# ARG3 (Ornithine carbamoyltransferase) in Candida albicans

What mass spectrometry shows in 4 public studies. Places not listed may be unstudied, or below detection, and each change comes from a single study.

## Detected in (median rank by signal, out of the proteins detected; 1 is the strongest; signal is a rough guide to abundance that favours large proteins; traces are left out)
* cultured cells — rank 1800 of 3600 (3 studies, 1800 to 3100)
* bone marrow-derived macrophages (Mus musculus with Candida albicans) — rank 4900 of 9300 (1 study)

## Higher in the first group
* Candida albicans SC5314 cells; Lee medium vs YNB minimal medium: 11x (n=4)
* Candida albicans cells; gid5 deletion vs wild type: 2.3x (n=3)

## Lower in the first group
* Candida albicans cells; gid4 deletion vs wild type, 15 min copper stress: 1.6x (n=3)